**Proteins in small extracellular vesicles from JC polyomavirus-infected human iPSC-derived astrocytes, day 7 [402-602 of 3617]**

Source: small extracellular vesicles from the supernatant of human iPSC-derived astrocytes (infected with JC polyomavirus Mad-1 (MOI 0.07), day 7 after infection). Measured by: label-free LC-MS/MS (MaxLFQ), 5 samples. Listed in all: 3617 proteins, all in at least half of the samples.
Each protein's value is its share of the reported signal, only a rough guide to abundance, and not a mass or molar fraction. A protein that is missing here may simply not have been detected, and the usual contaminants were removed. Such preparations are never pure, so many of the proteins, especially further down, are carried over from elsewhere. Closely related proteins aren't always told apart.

- Collagen alpha-1(I) chain (COL1A1) [P02452] — 0.04%, annotated in: secreted and extracellular space
- Tubulin beta-3 chain (TUBB3) [Q13509] — 0.04%, annotated in: cytoplasm and cytoskeleton
- Argininosuccinate synthase (ASS1) [P00966] — 0.04%, annotated in: cytoplasm and cytosol
- Protein lin-7 homolog C (LIN7C) [Q9NUP9] — 0.04%, annotated in: cell membrane and basolateral cell membrane
- Sarcoplasmic/endoplasmic reticulum calcium ATPase 2 (ATP2A2) [P16615] — 0.039%, annotated in: endoplasmic reticulum and sarcoplasmic reticulum membrane
- V-type proton ATPase catalytic subunit A (ATP6V1A) [P38606] — 0.039%, annotated in: cytoplasm and cytosol
- Ribonuclease inhibitor (RNH1) [P13489] — 0.039%, annotated in: cytoplasm and nucleus
- 26S proteasome regulatory subunit 8 (PSMC5) [P62195] — 0.039%, annotated in: cytoplasm and nucleus
- RNA-splicing ligase RtcB homolog (RTCB) [Q9Y3I0] — 0.038%, annotated in: nucleus and cytoplasm
- Protein-L-isoaspartate(D-aspartate) O-methyltransferase (PCMT1) [P22061] — 0.038%, annotated in: cytoplasm and cytosol
- Elongation factor 1-gamma (EEF1G) [P26641] — 0.038%
- Cytosolic non-specific dipeptidase (CNDP2) [Q96KP4] — 0.038%, annotated in: cytoplasm
- Glutamine--tRNA ligase (QARS1) [P47897] — 0.038%, annotated in: cytoplasm and cytosol
- 26S proteasome regulatory subunit 6A (PSMC3) [R4GNH3] — 0.038%
- Rho-related GTP-binding protein RhoG (RHOG) [P84095] — 0.038%, annotated in: cell membrane
- Paralemmin-1 (PALM) [O75781] — 0.038%, annotated in: cell membrane and cell projection
- Annexin A7 (ANXA7) [P20073] — 0.037%
- 14-3-3 protein eta (YWHAH) [Q04917] — 0.037%
- Drebrin (DBN1) [Q16643] — 0.037%, annotated in: cytoplasm and cell projection
- Laminin subunit alpha-4 (LAMA4) [Q16363] — 0.037%, annotated in: secreted and extracellular space
- Proliferation-associated protein 2G4 (PA2G4) [Q9UQ80] — 0.037%, annotated in: cytoplasm and nucleus
- Vacuolar protein sorting-associated protein 37B (VPS37B) [Q9H9H4] — 0.037%, annotated in: late endosome membrane
- Histone H3-7 (H3-7) [Q5TEC6] — 0.037%, annotated in: nucleus and chromosome
- Zinc transporter ZIP10 (SLC39A10) [Q9ULF5] — 0.037%, annotated in: cell membrane and apical cell membrane
- Cysteine and glycine-rich protein 2 (CSRP2) [Q16527] — 0.037%, annotated in: nucleus
- Bifunctional glutamate/proline--tRNA ligase (EPRS1) [P07814] — 0.037%, annotated in: cytoplasm and cytosol
- Glycine--tRNA ligase (GARS1) [P41250] — 0.036%, annotated in: cytoplasm and cell projection
- Myosin light chain 1/3, skeletal muscle isoform (MYL1) [P05976] — 0.036%
- Protein CutA (CUTA) [O60888] — 0.036%
- AP-2 complex subunit beta (AP2B1) [P63010] — 0.036%, annotated in: cell membrane and membrane
- Peroxiredoxin-2 (PRDX2) [P32119] — 0.036%, annotated in: cytoplasm
- Transgelin-2 (TAGLN2) [P37802] — 0.036%
- Protein S100-A13 (S100A13) [Q99584] — 0.036%, annotated in: cytoplasm and secreted
- Dystroglycan 1 (DAG1) [Q14118] — 0.036%, annotated in: secreted and extracellular space
- Charged multivesicular body protein 4b (CHMP4B) [Q9H444] — 0.036%, annotated in: cytoplasm and cytosol
- Unconventional myosin-Ic (MYO1C) [O00159] — 0.035%, annotated in: cytoplasm and nucleus
- Protein scribble homolog (SCRIB) [Q14160] — 0.035%, annotated in: cell membrane and cell junction
- Plasma membrane calcium-transporting ATPase 1 (ATP2B1) [P20020] — 0.035%, annotated in: cell membrane and basolateral cell membrane
- 26S proteasome regulatory subunit 7 (PSMC2) [P35998] — 0.035%, annotated in: cytoplasm
- Vigilin (HDLBP) [Q00341] — 0.035%, annotated in: cytoplasm and nucleus
- Sodium/potassium-transporting ATPase subunit beta-3 (ATP1B3) [P54709] — 0.035%, annotated in: apical cell membrane and basolateral cell membrane
- Intercellular adhesion molecule 1 (ICAM1) [P05362] — 0.035%, annotated in: membrane
- Platelet-activating factor acetylhydrolase IB subunit alpha2 (PAFAH1B2) [P68402] — 0.035%, annotated in: cytoplasm
- Small ribosomal subunit protein eS19 (RPS19) [P39019] — 0.035%, annotated in: cytoplasm and nucleus
- Glucosidase 2 subunit beta (PRKCSH) [P14314] — 0.035%, annotated in: endoplasmic reticulum
- Myosin regulatory light polypeptide 9 (MYL9) [P24844] — 0.034%, annotated in: cytoplasm and cytoskeleton
- ATP-dependent 6-phosphofructokinase, platelet type (PFKP) [Q01813] — 0.034%, annotated in: cytoplasm
- Endophilin-A2 (SH3GL1) [Q99961] — 0.034%, annotated in: cytoplasm and early endosome membrane
- Small ribosomal subunit protein eS27 (RPS27) [P42677] — 0.034%, annotated in: cytoplasm and nucleus
- Secreted frizzled-related protein 1 (SFRP1) [Q8N474] — 0.034%, annotated in: secreted
- Cullin-associated NEDD8-dissociated protein 1 (CAND1) [Q86VP6] — 0.034%, annotated in: cytoplasm and nucleus
- Stomatin (STOM) [P27105] — 0.034%, annotated in: cell membrane and cytoplasm
- Cadherin EGF LAG seven-pass G-type receptor 1 (CELSR1) [Q9NYQ6] — 0.033%, annotated in: cell membrane
- Bifunctional phosphoribosylaminoimidazole carboxylase/phosphoribosylaminoimidazole succinocarboxamide synthetase (PAICS) [P22234] — 0.033%
- cAMP-dependent protein kinase type II-alpha regulatory subunit (PRKAR2A) [P13861] — 0.033%, annotated in: cytoplasm and cell membrane
- Elongation factor 1-beta (EEF1B2) [P24534] — 0.033%
- Actin-related protein 2 (ACTR2) [P61160] — 0.033%, annotated in: cytoplasm and cytoskeleton
- Alpha-crystallin B chain (CRYAB) [P02511] — 0.033%, annotated in: cytoplasm and nucleus
- UDP-glucose 6-dehydrogenase (UGDH) [O60701] — 0.033%
- Ubiquitin-conjugating enzyme E2 N (UBE2N) [P61088] — 0.033%, annotated in: nucleus and cytoplasm
- Large ribosomal subunit protein eL31 (RPL31) [P62899] — 0.033%, annotated in: cytoplasm
- Copine-3 (CPNE3) [O75131] — 0.033%, annotated in: nucleus and cytoplasm
- Rho-related GTP-binding protein RhoC (RHOC) [P08134] — 0.033%, annotated in: cell membrane and cleavage furrow
- Proteasome subunit alpha type-6 (PSMA6) [P60900] — 0.032%, annotated in: cytoplasm and nucleus
- Tubulin alpha-4A chain (TUBA4A) [P68366] — 0.032%, annotated in: cytoplasm and cytoskeleton
- Malate dehydrogenase, mitochondrial (MDH2) [P40926] — 0.032%, annotated in: mitochondrion
- Translationally-controlled tumor protein (TPT1) [P13693] — 0.032%, annotated in: cytoplasm
- Disco-interacting protein 2 homolog B (DIP2B) [Q9P265] — 0.032%, annotated in: cell projection and dendrite
- SLIT-ROBO Rho GTPase-activating protein 2 (SRGAP2) [O75044] — 0.032%, annotated in: cell membrane and cell projection
- Scaffold protein ILK (ILK) [Q13418] — 0.032%, annotated in: cell junction and focal adhesion
- Inorganic pyrophosphatase (PPA1) [Q15181] — 0.032%, annotated in: cytoplasm
- Actin-binding protein WASF2 (WASF2) [Q9Y6W5] — 0.032%, annotated in: cytoplasm and cytoskeleton
- Calponin-2 (CNN2) [Q99439] — 0.032%
- Kinesin light chain 1 (KLC1) [Q07866] — 0.032%, annotated in: cell projection and growth cone
- Stress-70 protein, mitochondrial (HSPA9) [P38646] — 0.032%, annotated in: mitochondrion and nucleus
- Lethal(2) giant larvae protein homolog 1 (LLGL1) [Q15334] — 0.031%, annotated in: early endosome membrane and Golgi
- 14 kDa phosphohistidine phosphatase (PHPT1) [Q9NRX4] — 0.031%, annotated in: cytoplasm
- Ephrin-B2 (EFNB2) [P52799] — 0.031%, annotated in: cell membrane and cell junction
- Small ribosomal subunit protein uS8 (RPS15A) [P62244] — 0.031%, annotated in: cytoplasm and nucleus
- Plastin-3 (PLS3) [P13797] — 0.031%, annotated in: cytoplasm
- RuvB-like 1 (RUVBL1) [Q9Y265] — 0.031%, annotated in: nucleus and nucleoplasm
- Protein Niban 1 (NIBAN1) [Q9BZQ8] — 0.031%, annotated in: cytoplasm and membrane
- Glypican-6 (GPC6) [Q9Y625] — 0.031%, annotated in: cell membrane and secreted
- Glutamate dehydrogenase 1, mitochondrial (GLUD1/GLUD2) [P00367] — 0.031%, annotated in: mitochondrion and endoplasmic reticulum
- Large ribosomal subunit protein eL36 (RPL36) [Q9Y3U8] — 0.031%, annotated in: cytoplasm and cytosol
- Heterogeneous nuclear ribonucleoprotein M (HNRNPM) [P52272] — 0.031%, annotated in: nucleus and nucleolus
- Integrin beta-3 (ITGB3) [P05106] — 0.03%, annotated in: cell membrane and cell projection
- Epidermal growth factor receptor (EGFR) [P00533] — 0.03%, annotated in: cell membrane and endoplasmic reticulum
- Four and a half LIM domains protein 1 (FHL1) [Q13642] — 0.03%, detected in 4 of 5, annotated in: cytoplasm and nucleus
- Guanine nucleotide-binding protein G(q) subunit alpha (GNAQ) [P50148] — 0.03%, annotated in: cell membrane and Golgi
- Neuropilin-1 (NRP1) [O14786] — 0.03%, annotated in: secreted and mitochondrion
- Trifunctional purine biosynthetic protein adenosine-3 (GART) [P22102] — 0.03%
- Cell surface hyaluronidase CEMIP2 (CEMIP2) [Q9UHN6] — 0.03%, annotated in: cell membrane
- Proteasome subunit alpha type-5 (PSMA5) [P28066] — 0.03%, annotated in: cytoplasm and nucleus
- Neurogenic locus notch homolog protein 3 (NOTCH3) [Q9UM47] — 0.029%, annotated in: cell membrane and nucleus
- Heterogeneous nuclear ribonucleoprotein A1 (HNRNPA1/HNRNPA1L2) [P09651] — 0.029%, annotated in: nucleus and cytoplasm
- Metal cation symporter ZIP14 (SLC39A14) [Q15043] — 0.029%, annotated in: cell membrane and apical cell membrane
- Endoplasmic reticulum resident protein 29 (ERP29) [P30040] — 0.029%, annotated in: endoplasmic reticulum and melanosome
- Disintegrin and metalloproteinase domain-containing protein 10 (ADAM10) [O14672] — 0.029%, annotated in: cell membrane and Golgi
- Integrin alpha-6 (ITGA6) [P23229] — 0.029%, annotated in: cell membrane
- Adenylate kinase isoenzyme 1 (AK1) [P00568] — 0.029%, annotated in: cytoplasm
- Actin-related protein 2/3 complex subunit 5 (ARPC5) [O15511] — 0.029%, annotated in: cytoplasm and cytoskeleton
- FERM, ARHGEF and pleckstrin domain-containing protein 1 (FARP1) [Q9Y4F1] — 0.029%, annotated in: cell membrane and synapse
- X-ray repair cross-complementing protein 6 (XRCC6) [P12956] — 0.029%, annotated in: nucleus and chromosome
- V-type proton ATPase subunit E 1 (ATP6V1E1) [P36543] — 0.029%, annotated in: apical cell membrane and cytoplasmic vesicle
- Neuropilin-2 (NRP2) [O60462] — 0.029%, annotated in: membrane and secreted
- Heterogeneous nuclear ribonucleoprotein K (HNRNPK) [P61978] — 0.029%, annotated in: cytoplasm and nucleus
- Drebrin-like protein (DBNL) [Q9UJU6] — 0.029%, annotated in: cytoplasm and cytoskeleton
- Syntaxin-4 (STX4) [Q12846] — 0.029%, annotated in: cell membrane and cell projection
- Cytoplasmic FMR1-interacting protein 1 (CYFIP1) [Q7L576] — 0.029%, annotated in: cytoplasm and perinuclear region
- Obg-like ATPase 1 (OLA1) [Q9NTK5] — 0.029%, annotated in: cytoplasm and nucleus
- Dysferlin (DYSF) [O75923] — 0.029%, annotated in: cell membrane and sarcolemma
- Cysteine-rich protein 2 (CRIP2) [P52943] — 0.028%
- 26S proteasome regulatory subunit 10B (PSMC6) [P62333] — 0.028%, annotated in: cytoplasm and nucleus
- Cytosolic acyl coenzyme A thioester hydrolase (ACOT7) [O00154] — 0.028%, annotated in: cytoplasm and cytosol
- F-actin-capping protein subunit alpha-2 (CAPZA2) [P47755] — 0.028%
- Cytosol aminopeptidase (LAP3) [P28838] — 0.028%, annotated in: cytoplasm
- Prosaposin (PSAP) [P07602] — 0.028%, annotated in: lysosome and secreted
- Formin-like protein 2 (FMNL2) [Q96PY5] — 0.028%, annotated in: cytoplasm
- Proteasome subunit alpha type-2 (PSMA2) [P25787] — 0.028%, annotated in: cytoplasm and nucleus
- Golgi apparatus protein 1 (GLG1) [Q92896] — 0.028%, annotated in: Golgi and cytoplasm
- Proteasome activator complex subunit 1 (PSME1) [Q06323] — 0.028%
- Cytoskeleton-associated protein 5 (CKAP5) [Q14008] — 0.028%, annotated in: cytoplasm and cytoskeleton
- Carboxypeptidase D (CPD) [O75976] — 0.028%, annotated in: cell membrane
- ATP synthase F(1) complex subunit beta, mitochondrial (ATP5F1B) [P06576] — 0.028%, annotated in: mitochondrion
- Heterogeneous nuclear ribonucleoproteins A2/B1 (HNRNPA2B1) [P22626] — 0.028%, annotated in: nucleus and nucleoplasm
- Ferritin light chain (FTL) [P02792] — 0.028%, annotated in: cytoplasmic vesicle and autophagosome
- Small ribosomal subunit protein eS10 (RPS10) [P46783] — 0.028%, annotated in: cytoplasm and nucleus
- Spermine synthase (SMS) [P52788] — 0.028%
- Eukaryotic translation initiation factor 3 subunit D (EIF3D) [O15371] — 0.027%, annotated in: cytoplasm
- Syntaxin-binding protein 1 (STXBP1) [P61764] — 0.027%, annotated in: cytoplasm and cytosol
- Ras-related protein Rab-13 (RAB13) [P51153] — 0.027%, annotated in: cell membrane and cytoplasmic vesicle membrane
- Nascent polypeptide-associated complex subunit alpha, muscle-specific form (NACA) [E9PAV3] — 0.027%, annotated in: cytoplasm and nucleus
- Tetraspanin-9 (TSPAN9) [O75954] — 0.027%, annotated in: membrane
- Serine/arginine-rich splicing factor 3 (SRSF3) [P84103] — 0.027%, annotated in: nucleus and cytoplasm
- Early endosome antigen 1 (EEA1) [Q15075] — 0.027%, annotated in: cytoplasm and early endosome membrane
- UTP--glucose-1-phosphate uridylyltransferase (UGP2) [Q16851] — 0.027%, annotated in: cytoplasm
- Perilipin-3 (PLIN3) [O60664] — 0.027%, annotated in: lipid droplet and endosome membrane
- CCN family member 1 (CCN1) [O00622] — 0.027%, annotated in: secreted
- Calpain-2 catalytic subunit (CAPN2) [P17655] — 0.027%, annotated in: cytoplasm and cell membrane
- Large ribosomal subunit protein eL19 (RPL19) [P84098] — 0.027%, annotated in: cytoplasm
- SH3 domain-binding protein 4 (SH3BP4) [Q9P0V3] — 0.027%, annotated in: membrane and clathrin-coated pit
- Aldo-keto reductase family 1 member A1 (AKR1A1) [P14550] — 0.027%, annotated in: cytoplasm and cytosol
- Tyrosine--tRNA ligase, cytoplasmic (YARS1) [P54577] — 0.026%, annotated in: cytoplasm and nucleus
- Merlin (NF2) [P35240] — 0.026%, annotated in: cell projection and filopodium membrane
- Adhesion G protein-coupled receptor L3 (ADGRL3) [Q9HAR2] — 0.026%, annotated in: cell membrane and postsynaptic cell membrane
- Eukaryotic initiation factor 4A-I (EIF4A1) [P60842] — 0.026%, annotated in: cytoplasm and perinuclear region
- Extended synaptotagmin-1 (ESYT1) [Q9BSJ8] — 0.026%, annotated in: endoplasmic reticulum and cell membrane
- Sorting nexin-3 (SNX3) [O60493] — 0.026%, annotated in: early endosome and cytoplasmic vesicle
- Guanine nucleotide-binding protein G(I)/G(S)/G(O) subunit gamma-5 (GNG5) [P63218] — 0.026%, annotated in: cell membrane
- Puromycin-sensitive aminopeptidase (NPEPPS) [P55786] — 0.026%, annotated in: cytoplasm and cytosol
- Disheveled-associated activator of morphogenesis 1 (DAAM1) [Q9Y4D1] — 0.026%, annotated in: cytoplasm and cytoskeleton
- 26S proteasome non-ATPase regulatory subunit 11 (PSMD11) [O00231] — 0.026%, annotated in: nucleus and cytoplasm
- Structural maintenance of chromosomes protein 2 (SMC2) [O95347] — 0.026%, annotated in: nucleus and cytoplasm
- Non-selective voltage-gated ion channel VDAC1 (VDAC1) [P21796] — 0.026%, annotated in: mitochondrion and cell membrane
- 1-phosphatidylinositol 4,5-bisphosphate phosphodiesterase beta-3 (PLCB3) [Q01970] — 0.026%, annotated in: cytoplasm and membrane
- Lipoma-preferred partner (LPP) [Q93052] — 0.026%, annotated in: nucleus and cytoplasm
- DNA-dependent protein kinase catalytic subunit (PRKDC) [P78527] — 0.026%, annotated in: nucleus and nucleolus
- Alpha-centractin (ACTR1A) [P61163] — 0.025%, annotated in: cytoplasm and cytoskeleton
- Ubiquitin-conjugating enzyme E2 L3 (UBE2L3/UBE2L5) [P68036] — 0.025%, annotated in: nucleus and cytoplasm
- G-protein coupled receptor family C group 5 member B (GPRC5B) [Q9NZH0] — 0.025%, annotated in: cell membrane and cytoplasmic vesicle membrane
- LIM and senescent cell antigen-like-containing domain protein 1 (LIMS1) [P48059] — 0.025%, detected in 4 of 5, annotated in: cell junction and focal adhesion
- Cytoplasmic dynein 1 intermediate chain 2 (DYNC1I2) [Q13409] — 0.025%, annotated in: cytoplasm and cytoskeleton
- Hsp90 co-chaperone Cdc37 (CDC37) [Q16543] — 0.025%, annotated in: cytoplasm
- Asparagine--tRNA ligase, cytoplasmic (NARS1) [O43776] — 0.025%, annotated in: cytoplasm
- IST1 homolog (IST1) [P53990] — 0.025%, annotated in: cytoplasmic vesicle and cytoplasm
- Cell adhesion molecule 4 (CADM4) [Q8NFZ8] — 0.025%, annotated in: membrane
- Eukaryotic translation initiation factor 2 subunit 3 (EIF2S3/EIF2S3B) [P41091] — 0.025%, annotated in: cytoplasm and cytosol
- 6-phosphogluconolactonase (PGLS) [O95336] — 0.025%, annotated in: cytoplasm
- Transcription factor BTF3 (BTF3) [P20290] — 0.025%, annotated in: cytoplasm and nucleus
- Caveolin-1 (CAV1) [Q03135] — 0.025%, annotated in: Golgi and cell membrane
- ADP-ribosylation factor-like protein 3 (ARL3) [P36405] — 0.025%, annotated in: Golgi and cytoplasm
- TRAF2 and NCK-interacting protein kinase (TNIK) [Q9UKE5] — 0.025%, annotated in: nucleus and cytoplasm
- Ras-related protein Rab-1B (RAB1B) [Q9H0U4] — 0.025%, annotated in: cytoplasm and membrane
- Zyxin (ZYX) [Q15942] — 0.025%, annotated in: cytoplasm and cytoskeleton
- Serine-threonine kinase receptor-associated protein (STRAP) [Q9Y3F4] — 0.025%, annotated in: cytoplasm and nucleus
- Charged multivesicular body protein 6 (CHMP6) [Q96FZ7] — 0.025%, annotated in: endomembrane system and endosome membrane
- Prolyl endopeptidase (PREP) [P48147] — 0.024%, annotated in: cytoplasm
- Lysosome membrane protein 2 (SCARB2) [Q14108] — 0.024%, annotated in: lysosome
- Heat shock protein 105 kDa (HSPH1) [Q92598] — 0.024%, annotated in: cytoplasm
- Adipocyte enhancer-binding protein 1 (AEBP1) [Q8IUX7] — 0.024%, annotated in: secreted and cytoplasm
- Roundabout homolog 1 (ROBO1) [Q9Y6N7] — 0.024%, annotated in: cell membrane and cell projection
- Monocarboxylate transporter 1 (SLC16A1) [P53985] — 0.024%, annotated in: cell membrane and basolateral cell membrane
- Hexokinase-1 (HK1) [P19367] — 0.024%, annotated in: mitochondrion and cytoplasm
- Y-box-binding protein 1 (YBX1) [P67809] — 0.024%, annotated in: cytoplasm and nucleus
- Aldehyde dehydrogenase 1A1 (ALDH1A1) [P00352] — 0.024%, annotated in: cytoplasm and cytosol
- Microtubule-associated protein 1A (MAP1A) [P78559] — 0.024%, annotated in: cytoplasm and cytoskeleton
- Inosine-5'-monophosphate dehydrogenase 2 (IMPDH2) [P12268] — 0.024%, annotated in: cytoplasm and nucleus
- Vesicle-fusing ATPase (NSF) [P46459] — 0.024%, annotated in: cytoplasm
- UMP-CMP kinase (CMPK1) [P30085] — 0.023%, annotated in: nucleus and cytoplasm
- Guanine nucleotide-binding protein subunit alpha-13 (GNA13) [Q14344] — 0.023%, annotated in: cell membrane and melanosome
- Tryptophan--tRNA ligase, cytoplasmic (WARS1) [P23381] — 0.023%, annotated in: cytoplasm
- DnaJ homolog subfamily A member 2 (DNAJA2) [O60884] — 0.023%, annotated in: membrane
- Putative RNA-binding protein Luc7-like 2 (LUC7L2) [Q9Y383] — 0.023%, annotated in: nucleus and nucleoplasm
- Large ribosomal subunit protein uL15 (RPL27A) [P46776] — 0.023%, annotated in: cytoplasm
- Acyl-CoA-binding protein (DBI) [P07108] — 0.023%, annotated in: endoplasmic reticulum and Golgi
- Heterogeneous nuclear ribonucleoprotein D0 (HNRNPD) [Q14103] — 0.023%, annotated in: nucleus and cytoplasm
- Aldehyde dehydrogenase, mitochondrial (ALDH2) [P05091] — 0.023%, annotated in: mitochondrion
- Ras-related protein Rab-2A (RAB2A) [P61019] — 0.023%, annotated in: endoplasmic reticulum and melanosome
- Eukaryotic translation initiation factor 1 (EIF1) [P41567] — 0.023%, annotated in: cytoplasm
- Small ribosomal subunit protein uS19 (RPS15) [P62841] — 0.022%, annotated in: cytoplasm